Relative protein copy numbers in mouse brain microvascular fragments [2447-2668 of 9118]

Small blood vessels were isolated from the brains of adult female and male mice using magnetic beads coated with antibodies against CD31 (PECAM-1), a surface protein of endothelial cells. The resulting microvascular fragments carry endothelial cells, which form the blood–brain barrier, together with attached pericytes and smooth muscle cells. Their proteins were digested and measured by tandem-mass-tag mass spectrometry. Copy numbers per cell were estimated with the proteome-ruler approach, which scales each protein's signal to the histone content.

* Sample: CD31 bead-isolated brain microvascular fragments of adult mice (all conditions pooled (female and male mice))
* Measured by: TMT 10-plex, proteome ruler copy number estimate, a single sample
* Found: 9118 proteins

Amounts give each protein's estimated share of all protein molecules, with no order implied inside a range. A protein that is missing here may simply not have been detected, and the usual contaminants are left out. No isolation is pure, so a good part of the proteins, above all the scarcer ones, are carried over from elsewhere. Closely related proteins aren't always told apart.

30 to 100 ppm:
Symbol,Name
0610030E20Rik,UPF0561 protein C2orf68 homolog
2410004B18Rik,UPF0690 protein C1orf52 homolog
Abhd11,sn-1-specific diacylglycerol lipase ABHD11
Abr,active BCR-related gene
Acap2,"Arf-GAP with coiled-coil, ANK repeat and PH domain-containing protein 2"
Aco2,"aconitase 2, mitochondrial"
Acox3,Peroxisomal acyl-coenzyme A oxidase 3
Acss1,"Acetyl-coenzyme A synthetase 2-like, mitochondrial"
Adss1,Adenylosuccinate synthetase isozyme 1
Afap1l2,Actin filament-associated protein 1-like 2
Aimp2,Aminoacyl tRNA synthase complex-interacting multifunctional protein 2
Ak4,"Adenylate kinase 4, mitochondrial"
Akap12,A-kinase anchor protein 12
Akt1s1,Proline-rich AKT1 substrate 1
Amdhd2,N-acetylglucosamine-6-phosphate deacetylase
Ankmy2,Ankyrin repeat and MYND domain-containing protein 2
Apod,Apolipoprotein D
Arfgap2,ADP-ribosylation factor GTPase-activating protein 2
Arfrp1,ADP-ribosylation factor-related protein 1
Arih1,E3 ubiquitin-protein ligase ARIH1
Arl6ip6,ADP-ribosylation factor-like protein 6-interacting protein 6
Arrb2,Beta-arrestin-2
Ash2l,Set1/Ash2 histone methyltransferase complex subunit ASH2
Atg12,Ubiquitin-like protein ATG12
Atl2,Atlastin-2
Atp11c,"ATPase, class VI, type 11C"
Atp12a,Potassium-transporting ATPase alpha chain 2
Atp6v1f,V-type proton ATPase subunit F
Aup1,Lipid droplet-regulating VLDL assembly factor AUP1
Becn1,Beclin-1
Bnip1,Vesicle transport protein SEC20
Bri3bp,BRI3-binding protein
Btbd17,BTB/POZ domain-containing protein 17
C1qtnf5,C1q and tumor necrosis factor related protein 5
Cadm2,Cell adhesion molecule 2
Calcrl,Calcitonin gene-related peptide type 1 receptor
Camk2b,"calcium/calmodulin-dependent protein kinase II, beta"
Cask,calcium/calmodulin-dependent serine protein kinase (MAGUK family)
Caskin2,Caskin-2
Casp3,Caspase-3
Cdc16,Cell division cycle protein 16 homolog
Cdh2,Cadherin-2
Cdk5rap3,CDK5 regulatory subunit-associated protein 3
Ces2e,Pyrethroid hydrolase Ces2e
Cfap20,Cilia- and flagella-associated protein 20
Cfdp1,Craniofacial development protein 1
Chchd4,Mitochondrial intermembrane space import and assembly protein 40
Chd4,chromodomain helicase DNA binding protein 4
Cldn10,Claudin-10
Clptm1,Putative lipid scramblase CLPTM1
Cnot10,CCR4-NOT transcription complex subunit 10
Commd10,COMM domain-containing protein 10
Cox6a1,"Cytochrome c oxidase subunit 6A1, mitochondrial"
Creb1,Cyclic AMP-responsive element-binding protein 1
Crocc,Rootletin
Ctbs,Di-N-acetylchitobiase
Ctnnd1,Catenin delta-1
Ctsa,Lysosomal protective protein
Dab2,"disabled 2, mitogen-responsive phosphoprotein"
Dazap1,DAZ-associated protein 1
Ddx19a,ATP-dependent RNA helicase DDX19A
Ddx23,DEAD box helicase 23
Dhfr,Dihydrofolate reductase
Dnajb1,DnaJ homolog subfamily B member 1
Dpagt1,UDP-N-acetylglucosamine--dolichyl-phosphate N-acetylglucosaminephosphotransferase
Dram2,DNA damage-regulated autophagy modulator protein 2
Dynll2,"Dynein light chain 2, cytoplasmic"
Dysf,dysferlin
Ebna1bp2,Probable rRNA-processing protein EBP2
Eif2ak2,"Interferon-induced, double-stranded RNA-activated protein kinase"
Eif4ebp2,Eukaryotic translation initiation factor 4E-binding protein 2
Epb41l2,Band 4.1-like protein 2
Ephb4,Eph receptor B4
Epn2,epsin 2
Eps8,Epidermal growth factor receptor kinase substrate 8
Erg,Transcriptional regulator ERG
Ergic3,Endoplasmic reticulum-Golgi intermediate compartment protein 3
Erlec1,Endoplasmic reticulum lectin 1
Evl,Ena/VASP-like protein
Exoc6b,Exocyst complex component 6B
Exosc3,Exosome complex component RRP40
Fam13c,"family with sequence similarity 13, member C"
Farp1,"FERM, ARHGEF and pleckstrin domain-containing protein 1"
Fbxw7,F-box and WD-40 domain protein 7
Folr1,Folate receptor alpha
Gamt,Guanidinoacetate N-methyltransferase
Gfer,"growth factor, augmenter of liver regeneration"
Gpalpp1,GPALPP motifs-containing protein 1
Gps1,G protein pathway suppressor 1
Gsto1,Glutathione S-transferase omega-1
Hdhd3,Haloacid dehalogenase-like hydrolase domain-containing protein 3
Hint3,Adenosine 5'-monophosphoramidase HINT3
Hmgcs1,"Hydroxymethylglutaryl-CoA synthase, cytoplasmic"
Hsdl1,hydroxysteroid dehydrogenase like 1
Htatsf1,17S U2 SnRNP complex component HTATSF1
Igbp1,Immunoglobulin-binding protein 1
Ildr2,immunoglobulin-like domain containing receptor 2
Ints7,integrator complex subunit 7
Ipo5,Importin-5
Iqgap2,Ras GTPase-activating-like protein IQGAP2
Itga2b,Integrin alpha-IIb
Itgav,Integrin alpha-V
Itpr1,"inositol 1,4,5-trisphosphate receptor 1"
Khdrbs3,"KH domain-containing, RNA-binding, signal transduction-associated protein 3"
Ldaf1,Lipid droplet assembly factor 1
Lnpk,Endoplasmic reticulum junction formation protein lunapark
Lrch1,leucine-rich repeats and calponin homology (CH) domain containing 1
Lrpprc,"Leucine-rich PPR motif-containing protein, mitochondrial"
Lyar,Cell growth-regulating nucleolar protein
Man1a1,"Mannosyl-oligosaccharide 1,2-alpha-mannosidase IA"
Mapk12,Mitogen-activated protein kinase 12
Mcrip1,Mapk-regulated corepressor-interacting protein 1
Memo1,Protein MEMO1
Mier1,Mesoderm induction early response protein 1
Mlst8,Target of rapamycin complex subunit LST8
Mpz,myelin protein zero
Mrpl13,mitochondrial ribosomal protein L13
Mrps25,Small ribosomal subunit protein mS25
Naa35,"N-alpha-acetyltransferase 35, NatC auxiliary subunit"
Naalad2,N-acetylated-alpha-linked acidic dipeptidase 2
Necap2,Adaptin ear-binding coat-associated protein 2
Nif3l1,NIF3-like protein 1
Nr3c1,Glucocorticoid receptor
Nrdc,Nardilysin
Nrm,Nurim
Nucb2,Nucleobindin-2
Nudt21,Cleavage and polyadenylation specificity factor subunit 5
Olfml2a,Olfactomedin-like protein 2A
Ovca2,Esterase OVCA2
P2ry12,P2Y purinoceptor 12
P2ry14,P2Y purinoceptor 14
Pafah1b3,"platelet-activating factor acetylhydrolase, isoform 1b, subunit 3"
Pcid2,PCI domain-containing protein 2
Pcm1,Pericentriolar material 1 protein
Pcnp,PEST proteolytic signal-containing nuclear protein
Pdpk1,3-phosphoinositide dependent protein kinase 1
Pfdn1,prefoldin 1
Pfdn2,Prefoldin subunit 2
Pggt1b,Geranylgeranyl transferase type-1 subunit beta
Phf3,PHD finger protein 3
Poldip2,Polymerase delta-interacting protein 2
Porcn,Protein-serine O-palmitoleoyltransferase porcupine
Ppif,"Peptidyl-prolyl cis-trans isomerase F, mitochondrial"
Ppox,Protoporphyrinogen oxidase
Ppp1cc,Serine/threonine-protein phosphatase PP1-gamma catalytic subunit
Ppp4c,Serine/threonine-protein phosphatase 4 catalytic subunit
Prkch,Protein kinase C eta type
Prodh,"Proline dehydrogenase 1, mitochondrial"
Psme3ip1,proteasome activator subunit 3 interacting protein 1
Ptges2,Prostaglandin E synthase 2
Ptgfrn,Prostaglandin F2 receptor negative regulator
Ptrhd1,Putative peptidyl-tRNA hydrolase PTRHD1
Rad23a,"RAD23 homolog A, nucleotide excision repair protein"
Ranbp9,RAN binding protein 9
Rbm12,RNA-binding protein 12
Rfc2,Replication factor C subunit 2
Rmnd5a,E3 ubiquitin-protein ligase RMND5A
Rnmt,mRNA cap guanine-N(7) methyltransferase
Rock1,Rho-associated protein kinase 1
Rufy1,RUN and FYVE domain-containing protein 1
Rusf1,RUS family member 1
S1pr1,Sphingosine 1-phosphate receptor 1
Sar1a,secretion associated Ras related GTPase 1A
Sart1,U4/U6.U5 tri-snRNP-associated protein 1
Scfd1,Sec1 family domain-containing protein 1
Scrn2,Secernin-2
Sdf2,Stromal cell-derived factor 2
Sdf4,45 kDa calcium-binding protein
Sec14l2,SEC14-like protein 2
Sec23b,Protein transport protein Sec23B
Seh1l,Nucleoporin SEH1
Serpina1e,Alpha-1-antitrypsin 1-5
Sf3b4,Splicing factor 3B subunit 4
Slc12a2,"solute carrier family 12, member 2"
Slc16a2,Monocarboxylate transporter 8
Slc25a15,Mitochondrial ornithine transporter 1
Slmap,Sarcolemmal membrane-associated protein
Snrk,SNF-related serine/threonine-protein kinase
Snrnp200,U5 small nuclear ribonucleoprotein 200 kDa helicase
Snx17,Sorting nexin-17
Snx4,Sorting nexin-4
Sort1,Sortilin
Spag7,Sperm-associated antigen 7
Sparcl1,SPARC-like protein 1
Spata5,spermatogenesis associated 5
Srgn,Serglycin
St6galnac3,"Alpha-N-acetylgalactosaminide alpha-2,6-sialyltransferase 3"
Steap3,STEAP family member 3
Stk16,Serine/threonine-protein kinase 16
Stx16,Syntaxin-16
Stx4,Syntaxin-4
Sun1,Sad1 and UNC84 domain containing 1
Sun1,SUN domain-containing protein 1
Suox,"Sulfite oxidase, mitochondrial"
Supt5h,Transcription elongation factor SPT5
Surf6,Surfeit locus protein 6
Sv2b,Synaptic vesicle glycoprotein 2B
Tapbpl,Tapasin-related protein
Tbcel,Tubulin-specific chaperone cofactor E-like protein
Tbl2,Transducin beta-like protein 2
Tecpr1,Tectonin beta-propeller repeat-containing protein 1
Tek,Angiopoietin-1 receptor
Thoc3,THO complex subunit 3
Timm23,translocase of inner mitochondrial membrane 23
Tjp1,Tight junction protein 1
Tm6sf1,transmembrane 6 superfamily member 1
Tmed1,Transmembrane emp24 domain-containing protein 1
Tmem222,Transmembrane protein 222
Tnpo3,Transportin-3
Trappc13,Trafficking protein particle complex subunit 13
Trappc2l,Trafficking protein particle complex subunit 2-like protein
Trmt112,Multifunctional methyltransferase subunit TRM112-like protein
Ttc7b,Tetratricopeptide repeat protein 7B
Txnrd2,thioredoxin reductase 2
Ubl4a,Ubiquitin-like protein 4A
Ubxn6,UBX domain-containing protein 6
Usp6nl,USP6 N-terminal-like protein
Vbp1,Prefoldin subunit 3
Xrn2,5'-3' exoribonuclease 2
Yeats2,YEATS domain-containing protein 2
Zc3h15,Zinc finger CCCH domain-containing protein 15
Zc3h18,zinc finger CCCH-type containing 18